== Whole human white adipose tissue compared with its stromal vascular fraction (rows 1–445 of 1781) ==

Whole pieces of human white adipose tissue were compared with the stromal vascular fraction isolated from it by collagenase digestion. The digestion releases cells from the extracellular matrix, and the buoyant adipocytes are removed, leaving preadipocytes, fibroblasts, endothelial, immune and blood cells.

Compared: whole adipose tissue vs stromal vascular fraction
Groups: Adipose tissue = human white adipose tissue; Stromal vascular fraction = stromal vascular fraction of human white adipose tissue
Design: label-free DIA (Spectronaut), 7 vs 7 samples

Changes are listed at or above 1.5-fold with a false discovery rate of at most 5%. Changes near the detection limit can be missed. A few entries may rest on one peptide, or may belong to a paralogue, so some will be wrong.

Of 5167 proteins tested, 852 were higher and 929 lower in “Adipose tissue” than in “Stromal vascular fraction”.

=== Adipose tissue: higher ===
COL4A2 — 50-fold, q=4e-09
HSPG2 — 46-fold, q=1e-10
PLIN4 — 39-fold, q=7e-10
COL15A1 — 36-fold, q=2e-09
PLIN1 — 35-fold, q=1e-10
FGB — 33-fold, q=5e-06
CALB2 — 31-fold, q=6e-09
LUM — 31-fold, q=4e-09
FHIP2B — 27-fold, q=4e-05
COL4A1 — 26-fold, q=4e-09
FGG — 25-fold, q=7e-06
NID2 — 24-fold, q=4e-09
MINPP1 — 23-fold, q=0.0002
GPD1 — 20-fold, q=3e-09
OGN — 20-fold, q=5e-07
MMRN1 — 19-fold, q=4e-09
FASN — 18-fold, q=7e-08
DCN — 18-fold, q=1e-07
SERPINE2 — 16-fold, q=0.001
COL18A1 — 16-fold, q=5e-08
GPT — 16-fold, q=3e-06
ABHD5 — 15-fold, q=3e-07
LAMA4 — 15-fold, q=1e-09
SOD3 — 15-fold, q=4e-07
FMOD — 14-fold, q=2e-07
LAMB1 — 14-fold, q=3e-08
S100B — 14-fold, q=8e-06
EMILIN1 — 13-fold, q=4e-07
NID1 — 13-fold, q=4e-09
CRYAB — 13-fold, q=4e-09
LIMK1 — 12-fold, q=0.004
ADIRF — 12-fold, q=2e-07
LAMC1 — 12-fold, q=4e-09
NOL3 — 12-fold, q=2e-08
KANK4 — 11-fold, q=1e-08
FGA — 11-fold, q=3e-05
MSH6 — 11-fold, q=0.02
BBS7 — 10-fold, q=2e-05
ALDOC — 10-fold, q=9e-07
LAMB2 — 10-fold, q=2e-09
SNTA1 — 10-fold, q=1e-08
RET — 10-fold, q=4e-06
MTMR6 — 10-fold, q=0.0008
EPPK1 — 10-fold, q=0.002
SORBS1 — 10-fold, q=5e-08
IGHA2 — 9.9-fold, q=8e-05
ASB6 — 9.7-fold, q=1e-07
NSMCE1 — 9.6-fold, q=5e-05
COL1A1 — 9.5-fold, q=2e-05
ACACB — 9.5-fold, q=4e-07
GPC1 — 9.4-fold, q=3e-06
AIFM2 — 9.4-fold, q=1e-08
PRELP — 9.3-fold, q=4e-06
ITIH4 — 9.2-fold, q=5e-06
UCHL1 — 9.1-fold, q=3e-05
SNCG — 9.1-fold, q=2e-08
PLG — 8.7-fold, q=1e-05
HSPB6 — 8.5-fold, q=1e-08
APOA4 — 8.5-fold, q=4e-07
FAH — 7.9-fold, q=1e-08
FASTKD5 — 7.9-fold, q=0.006
APOA1 — 7.8-fold, q=5e-08
KLHDC8B — 7.7-fold, q=7e-06
PRKAR2B — 7.7-fold, q=2e-08
CAP2 — 7.7-fold, q=3e-06
TAF12 — 7.6-fold, q=9e-06
MAP4K5 — 7.6-fold, q=0.0004
TINAGL1 — 7.5-fold, q=4e-07
LIPE — 7.4-fold, q=5e-08
RNF7 — 7.3-fold, q=0.0002
PRR12 — 7.3-fold, q=0.0004
ACSL1 — 7.2-fold, q=1e-07
NQO1 — 7.2-fold, q=1e-06
TF — 7.1-fold, q=2e-06
DPT — 7-fold, q=1e-07
PHLDB1 — 7-fold, q=2e-08
PNPLA2 — 6.7-fold, q=2e-07
POSTN — 6.6-fold, q=5e-07
AHSG — 6.5-fold, q=7e-07
FN1 — 6.5-fold, q=6e-05
S100A1 — 6.4-fold, q=0.01
MATN2 — 6.4-fold, q=0.002
SYNM — 6.3-fold, q=7e-07
COL11A1 — 6.3-fold, q=0.02
IGKV3D-11/IGKV3-11 — 6.3-fold, q=5e-07
IGHV1-18/IGHV1-2 — 6.2-fold, q=0.0008
NOC4L — 6.2-fold, q=6e-05
DIDO1 — 6.2-fold, q=0.0001
ACACA — 6.1-fold, q=2e-05
ITIH5 — 6.1-fold, q=2e-08
GC — 6.1-fold, q=0.0001
AKAP12 — 6.1-fold, q=7e-07
MAN2B2 — 5.9-fold, q=5e-07
CYB5A — 5.9-fold, q=9e-08
SERPINB2 — 5.9-fold, q=0.01
MRPL21 — 5.8-fold, q=0.04
LGALS12 — 5.7-fold, q=7e-07
IGKV4-1 — 5.7-fold, q=0.0002
APOA2 — 5.6-fold, q=2e-05
AP1M2 — 5.5-fold, q=0.003
PGM1 — 5.5-fold, q=4e-09
TNXB — 5.4-fold, q=3e-06
KNG1 — 5.4-fold, q=0.0002
ECHDC1 — 5.3-fold, q=1e-06
IGHG3 — 5.3-fold, q=0.0002
GSTM4 — 5.3-fold, q=0.002
SERPINA1 — 5.3-fold, q=1e-05
GPX3 — 5.3-fold, q=6e-07
PSAT1 — 5.3-fold, q=0.0006
FBLN5 — 5.3-fold, q=7e-05
IGHM — 5.2-fold, q=7e-05
ORM2 — 5.2-fold, q=2e-05
IGKV3-20 — 5.2-fold, q=2e-05
CLIC6 — 5.2-fold, q=0.01
IGLC2/IGLC3 — 5.1-fold, q=3e-05
PHGDH — 5-fold, q=2e-05
NTM — 5-fold, q=3e-05
COL1A2 — 5-fold, q=0.0005
HPX — 4.9-fold, q=7e-07
MTIF2 — 4.9-fold, q=4e-06
PYGL — 4.9-fold, q=3e-07
IGLV3-19 — 4.8-fold, q=0.002
IGKV3-7/IGKV3D-7/IGKV3-15 — 4.8-fold, q=5e-06
IGHA1 — 4.8-fold, q=0.002
ALDH1L1 — 4.8-fold, q=2e-06
COX7A1 — 4.7-fold, q=0.0001
MRAS — 4.7-fold, q=4e-05
TMEM254 — 4.7-fold, q=1e-05
ACSS2 — 4.7-fold, q=1e-06
GLIPR1 — 4.7-fold, q=0.02
IGKC — 4.7-fold, q=6e-05
IGHV3-7 — 4.6-fold, q=0.0002
FBLN2 — 4.6-fold, q=5e-05
CFH — 4.6-fold, q=3e-05
STBD1 — 4.6-fold, q=4e-06
HSPA12A — 4.6-fold, q=1e-06
AKR1C2 — 4.6-fold, q=3e-06
MGLL — 4.5-fold, q=3e-06
PEX19 — 4.5-fold, q=9e-05
TNS1 — 4.5-fold, q=4e-08
MMP24OS — 4.5-fold, q=2e-06
PAXBP1 — 4.5-fold, q=0.001
KEL — 4.4-fold, q=0.03
IDH1 — 4.4-fold, q=2e-08
ATF5 — 4.4-fold, q=3e-06
MAP7D3 — 4.4-fold, q=0.05
PLXNB1 — 4.4-fold, q=1e-05
ABI3BP — 4.4-fold, q=0.0002
SYNPO — 4.4-fold, q=0.007
TLN2 — 4.4-fold, q=7e-10
PDXK — 4.3-fold, q=6e-07
MAP7D1 — 4.3-fold, q=1e-06
TRARG1 — 4.3-fold, q=1e-06
RIDA — 4.3-fold, q=2e-05
DGKA — 4.2-fold, q=0.01
CLMN — 4.2-fold, q=7e-05
HEBP2 — 4.2-fold, q=2e-05
SGCG — 4.2-fold, q=2e-06
TSC22D4 — 4.2-fold, q=0.02
ACO1 — 4.2-fold, q=1e-07
MXRA8 — 4.2-fold, q=0.0001
PLAAT3 — 4.2-fold, q=0.006
YWHAG — 4.2-fold, q=1e-08
ME1 — 4.2-fold, q=3e-06
MTHFD1 — 4.1-fold, q=2e-08
SAR1A — 4.1-fold, q=2e-05
CHRDL1 — 4.1-fold, q=0.008
C1orf198 — 4.1-fold, q=0.0004
ACY1 — 4.1-fold, q=6e-07
GPC6 — 4-fold, q=5e-08
LIN7A — 4-fold, q=2e-06
PLAT — 3.9-fold, q=0.0002
IGKV1-5 — 3.9-fold, q=0.006
LDHB — 3.9-fold, q=1e-05
MDH1 — 3.9-fold, q=7e-07
MSTO1 — 3.9-fold, q=0.008
C19orf12 — 3.9-fold, q=0.0002
C4BPA — 3.8-fold, q=0.0001
SLC19A3 — 3.8-fold, q=9e-05
TSTD1 — 3.8-fold, q=0.0001
VCAN — 3.8-fold, q=0.01
A1BG — 3.8-fold, q=8e-06
C4BPB — 3.7-fold, q=0.001
CSPG4 — 3.7-fold, q=4e-07
CDKN2C — 3.7-fold, q=0.001
ALB — 3.7-fold, q=0.0001
DECR2 — 3.7-fold, q=0.0004
LAMA2 — 3.6-fold, q=9e-07
CLU — 3.6-fold, q=6e-06
MFAP4 — 3.6-fold, q=8e-05
COL14A1 — 3.6-fold, q=4e-05
HRG — 3.6-fold, q=4e-05

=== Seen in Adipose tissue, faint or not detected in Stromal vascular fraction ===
PPP1R1A — 6/7 replicates
VWA1 — 7/7 replicates
PPP1R1B — 7/7 replicates
IGLV3-16/IGLV3-25/IGLV3-27 — 7/7 replicates
GGACT — 6/7 replicates
IGKV2D-24/IGKV2-24 — 6/7 replicates
FLVCR1 — 7/7 replicates
DGAT2 — 7/7 replicates
PLIN5 — 7/7 replicates
OLFML1 — 7/7 replicates
HSPB7 — 7/7 replicates
F13B — 7/7 replicates
PLAC9 — 7/7 replicates
AGT — 7/7 replicates
RWDD1 — 7/7 replicates
MFSD8 — 7/7 replicates
ITPRIPL2 — 7/7 replicates

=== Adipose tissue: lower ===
CLEC3B — 40-fold, q=5e-08
CAMP — 19-fold, q=0.0003
MNDA — 18-fold, q=2e-06
ELANE — 18-fold, q=0.001
AACS — 13-fold, q=0.02
ALOX5AP — 9.8-fold, q=1e-08
LTF — 9.7-fold, q=0.001
PLBD1 — 9.7-fold, q=2e-05
SERPINF2 — 8.9-fold, q=6e-05
BPI — 8.9-fold, q=0.001
S100P — 8.9-fold, q=0.004
PADI4 — 8.8-fold, q=0.002
RNASE3 — 8.8-fold, q=0.002
LYZ — 8.7-fold, q=0.0002
PRTN3 — 8.2-fold, q=0.001
MPO — 8.1-fold, q=0.0004
UBAC2 — 8-fold, q=0.009
ITIH2 — 7.1-fold, q=1e-05
PTPRC — 7.1-fold, q=5e-07
DOCK8 — 7-fold, q=0.0002
AZU1 — 6.9-fold, q=0.02
ABCC3 — 6.6-fold, q=0.0001
TMED3 — 6.3-fold, q=0.0009
CCR1 — 6.3-fold, q=0.001
LCP1 — 6.2-fold, q=3e-06
CYBB — 6.1-fold, q=3e-06
S100A9 — 5.6-fold, q=0.01
CORO1A — 5.6-fold, q=2e-05
NCF2 — 5.5-fold, q=4e-05
H3C15 — 5.4-fold, q=0.0004
CFHR1 — 5.3-fold, q=2e-05
H2AC20/H2AC18 — 5.3-fold, q=0.0001
ARRB2 — 5.3-fold, q=4e-06
ITGB2 — 5.2-fold, q=9e-05
EMP3 — 5.1-fold, q=4e-06
PRG3 — 5-fold, q=0.003
TBXAS1 — 5-fold, q=5e-06
ITGAM — 4.8-fold, q=2e-05
CD74 — 4.8-fold, q=8e-06
EPX — 4.8-fold, q=0.003
HABP2 — 4.7-fold, q=5e-06
RBPJ — 4.7-fold, q=1e-05
SERPINC1 — 4.6-fold, q=0.0001
H2AZ1/H2AZ2 — 4.6-fold, q=3e-06
CLC — 4.6-fold, q=0.008
LSP1 — 4.6-fold, q=0.0002
CCN2 — 4.6-fold, q=3e-05
PROS1 — 4.6-fold, q=0.0005
SH3PXD2B — 4.5-fold, q=0.001
PTX3 — 4.5-fold, q=0.03
CMA1 — 4.5-fold, q=3e-06
DCLK1 — 4.5-fold, q=4e-06
CTSG — 4.4-fold, q=0.0004
NRM — 4.4-fold, q=4e-06
LGMN — 4.3-fold, q=0.0001
H3C1 — 4.3-fold, q=5e-05
ARSB — 4.3-fold, q=0.004
IGFBP3 — 4.3-fold, q=0.02
SAMHD1 — 4.3-fold, q=5e-08
TTC39B — 4.2-fold, q=0.006
DCK — 4.2-fold, q=0.01
RHD — 4.2-fold, q=0.01
NCEH1 — 4.2-fold, q=0.0002
GCA — 4.2-fold, q=0.001
HLA-DQB1 — 4.2-fold, q=0.0004
YY1 — 4.1-fold, q=0.001
H4C1 — 4.1-fold, q=1e-07
FSHR — 4-fold, q=7e-05
RASGRP2 — 4-fold, q=0.0004
TENM3 — 4-fold, q=0.0001
H2AX — 4-fold, q=0.002
TOP1MT — 4-fold, q=3e-05
MACROH2A2 — 4-fold, q=0.0001
NCBP3 — 4-fold, q=0.02
MAX — 4-fold, q=0.0003
H2BC12/H2BC12L/H2BC5/… — 3.9-fold, q=4e-07
DYNLT3 — 3.9-fold, q=7e-05
HACD4 — 3.9-fold, q=7e-05
SLC43A3 — 3.9-fold, q=2e-05
S100A8 — 3.9-fold, q=0.02
ENSEMBL:ENSBTAP00000018574 (taurus) 55 kDa protein) — 3.8-fold, q=0.02
GIMAP1 — 3.8-fold, q=1e-06
AFM — 3.7-fold, q=0.0002
ABCF2 — 3.7-fold, q=0.02
ITFG1 — 3.7-fold, q=0.003
ZNF22 — 3.7-fold, q=4e-05
WRNIP1 — 3.7-fold, q=0.004
VEZF1 — 3.7-fold, q=0.0001
CTCF — 3.6-fold, q=0.005
HDAC1 — 3.6-fold, q=1e-05
S1PR1 — 3.6-fold, q=2e-05
FYB1 — 3.5-fold, q=0.01
GIMAP1-GIMAP5 — 3.5-fold, q=5e-07
RHAG — 3.5-fold, q=0.05
CRIP1 — 3.5-fold, q=0.004
LILRB5 — 3.5-fold, q=0.002
LRRC25 — 3.5-fold, q=4e-05
CYBA — 3.5-fold, q=0.001
CBFB — 3.5-fold, q=2e-05
HLA-DPA1 — 3.4-fold, q=0.0001
LEMD3 — 3.4-fold, q=0.0001
MYO1F — 3.4-fold, q=0.0001
HEXB — 3.4-fold, q=2e-05
PIP4K2B — 3.4-fold, q=6e-05
SLC2A1 — 3.4-fold, q=0.05
SLC30A7 — 3.4-fold, q=0.0004
BRIX1 — 3.4-fold, q=2e-06
FCGRT — 3.4-fold, q=0.0003
POLB — 3.4-fold, q=0.005
TCIRG1 — 3.3-fold, q=0.0001
LMNB1 — 3.3-fold, q=2e-06
GIMAP7 — 3.3-fold, q=0.009
CSK — 3.3-fold, q=6e-05
PEAR1 — 3.3-fold, q=9e-05
MMP9 — 3.3-fold, q=0.003
OAS2 — 3.3-fold, q=0.0003
PDK3 — 3.3-fold, q=6e-06
PYCARD — 3.3-fold, q=1e-06
DPP4 — 3.3-fold, q=0.0003
MACROH2A1 — 3.3-fold, q=6e-06
HLA-DQA1 — 3.3-fold, q=0.005
ETV6 — 3.3-fold, q=0.02
GDAP2 — 3.3-fold, q=0.002
STING1 — 3.3-fold, q=1e-05
NCBP1 — 3.2-fold, q=2e-05
HK3 — 3.2-fold, q=0.001
HP1BP3 — 3.2-fold, q=9e-06
ARAP3 — 3.2-fold, q=0.04
SAFB2 — 3.2-fold, q=0.0005
DAGLB — 3.2-fold, q=0.002
ARHGAP4 — 3.2-fold, q=0.01
PRPF38B — 3.1-fold, q=0.006
DAD1 — 3.1-fold, q=0.003
FUS — 3.1-fold, q=0.004
BANF1 — 3.1-fold, q=3e-06
SMCHD1 — 3.1-fold, q=5e-05
LPCAT2 — 3.1-fold, q=3e-05
FOLR2 — 3.1-fold, q=0.0003
NRF1 — 3.1-fold, q=0.0004
OGFR — 3.1-fold, q=0.0001
ZNF185 — 3.1-fold, q=0.002
MAGOH/MAGOHB — 3-fold, q=2e-05
SERPINB8 — 3-fold, q=1e-05
RALY — 3-fold, q=4e-07
TMX4 — 3-fold, q=0.0003
ANXA3 — 3-fold, q=0.002
DRAP1 — 3-fold, q=0.002
WIPF1 — 3-fold, q=0.03
LIPA — 3-fold, q=8e-06
SDCBP — 3-fold, q=3e-06
LPXN — 3-fold, q=0.006
CPT1A — 3-fold, q=4e-06
PRPF31 — 3-fold, q=0.004
SNRPE — 3-fold, q=4e-06
BLM — 3-fold, q=2e-05
ENSEMBL:ENSBTAP00000007350 (taurus) similar to Complement C4-A precursor) — 3-fold, q=0.0004
THOC2 — 3-fold, q=0.0008
SFXN3 — 2.9-fold, q=3e-06
TAPBP — 2.9-fold, q=2e-05
TPSB2 — 2.9-fold, q=0.003
TNFAIP2 — 2.9-fold, q=0.001
WDR12 — 2.9-fold, q=0.0002
SYK — 2.9-fold, q=0.0002
H1-0 — 2.9-fold, q=0.0001
PADI2 — 2.9-fold, q=0.01
S100A6 — 2.9-fold, q=0.04
MTREX — 2.9-fold, q=1e-05
NIBAN1 — 2.9-fold, q=6e-06
HSD17B11 — 2.9-fold, q=0.0001
DKC1 — 2.9-fold, q=2e-06
SUN2 — 2.9-fold, q=1e-06
H1-4 — 2.9-fold, q=3e-05
SUN1 — 2.9-fold, q=4e-06
DEK — 2.9-fold, q=0.0005
PHKA1 — 2.8-fold, q=1e-05
EIF4A3 — 2.8-fold, q=5e-06
PLD3 — 2.8-fold, q=0.003
HLA-DRA — 2.8-fold, q=9e-05
EP300 — 2.8-fold, q=0.001
POLR2C — 2.8-fold, q=0.0007
SPCS1 — 2.8-fold, q=0.009
SNRPB/SNRPN — 2.8-fold, q=0.0001
BUD31 — 2.8-fold, q=0.002
RFC5 — 2.8-fold, q=0.001
PTGIS — 2.8-fold, q=0.0002
PELP1 — 2.8-fold, q=9e-05
TPM3 — 2.8-fold, q=8e-05
NOL11 — 2.8-fold, q=0.001
CRABP2 — 2.8-fold, q=0.0006
ELMO1 — 2.8-fold, q=1e-05
NOP10 — 2.8-fold, q=0.004

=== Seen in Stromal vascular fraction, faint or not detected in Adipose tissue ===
COL2A1 (Collagen alpha-1(II) chain) — 7/7 replicates
POLR3B (DNA-directed RNA polymerase III subunit RPC2) — 7/7 replicates
CEACAM8 (Cell adhesion molecule CEACAM8) — 7/7 replicates
NCF4 (Neutrophil cytosol factor 4) — 7/7 replicates
CTHRC1 (Isoform of Q96CG8, Collagen triple helix repeat-containing protein 1) — 7/7 replicates
ICAM3 (Intercellular adhesion molecule 3) — 7/7 replicates
LECT2 (Leukocyte cell-derived chemotaxin-2) — 7/7 replicates
XK (Endoplasmic reticulum membrane adapter protein XK) — 6/7 replicates
SYNGR1 (Synaptogyrin-1) — 6/7 replicates
JUNB (Transcription factor JunB) — 7/7 replicates
ENSEMBL:ENSBTAP00000013050 (taurus) hypothetical protein) — 6/7 replicates
BACC1 (BPTF-associated chromatin complex component 1) — 6/7 replicates
PRG2 (Bone marrow proteoglycan) — 6/7 replicates
ENSEMBL:ENSBTAP00000006074 (taurus) 81 kDa protein) — 7/7 replicates
RNASE2 (Non-secretory ribonuclease) — 6/7 replicates
ITGAL (Integrin alpha-L) — 7/7 replicates
ENSEMBL:ENSBTAP00000023402 (taurus) 46 kDa protein) — 7/7 replicates
VAV1 (Proto-oncogene vav) — 7/7 replicates
NFAT5 (Nuclear factor of activated T-cells 5) — 6/7 replicates
ENSEMBL:ENSBTAP00000031360 (taurus) 55 kDa protein) — 6/7 replicates
MALL (MAL-like protein) — 6/7 replicates
VNN2 (Pantetheine hydrolase VNN2) — 6/7 replicates
CGGBP1 (CGG triplet repeat-binding protein 1) — 6/7 replicates
AAAS (Aladin) — 6/7 replicates
MBOAT7 (Membrane-bound acylglycerophosphatidylinositol O-acyltransferase MBOAT7) — 7/7 replicates
B4GALT1 (Beta-1,4-galactosyltransferase 1) — 6/7 replicates
MST1/MST1L (Hepatocyte growth factor-like protein) — 7/7 replicates
PPP6R1 (Serine/threonine-protein phosphatase 6 regulatory subunit 1) — 7/7 replicates
ADGRG3 (Adhesion G protein-coupled receptor G3) — 6/7 replicates
NELFCD (Negative elongation factor C/D) — 6/7 replicates
GLYR1 (Cytokine-like nuclear factor N-PAC) — 6/7 replicates
SIGLEC5 (Sialic acid-binding Ig-like lectin 5) — 6/7 replicates
ENSEMBL:ENSBTAP00000025008 (taurus) hypothetical protein) — 6/7 replicates
SRBD1 (S1 RNA-binding domain-containing protein 1) — 6/7 replicates
MSH2 (DNA mismatch repair protein Msh2) — 6/7 replicates
PIK3CD (Phosphatidylinositol 4,5-bisphosphate 3-kinase catalytic subunit delta isoform) — 6/7 replicates
ARHGAP9 (Rho GTPase-activating protein 9) — 6/7 replicates
LIMD2 (LIM domain-containing protein 2) — 7/7 replicates
GZMH (Granzyme H) — 7/7 replicates
FRMPD3 (FERM and PDZ domain-containing protein 3) — 6/7 replicates
TMCC3 (Transmembrane and coiled-coil domain protein 3) — 6/7 replicates
THEMIS2 (Protein THEMIS2) — 6/7 replicates
KRTDAP (Keratinocyte differentiation-associated protein) — 6/7 replicates
F10 (Coagulation factor X) — 6/7 replicates
PSEN1 (Presenilin-1) — 7/7 replicates

Whole tissue is higher in basement membrane and matrix components (collagen IV, XV and XVIII, perlecan, nidogen-2, laminin alpha-4, lumican, decorin), in fibrinogen and in adipocyte proteins such as PLIN1, PLIN4, GPD1, FASN and DGAT2. The stromal vascular fraction is enriched in neutrophil and myeloid proteins (cathelicidin, MNDA, elastase, lactotransferrin, myeloperoxidase, azurocidin, CD45), which are concentrated in the cell pellet.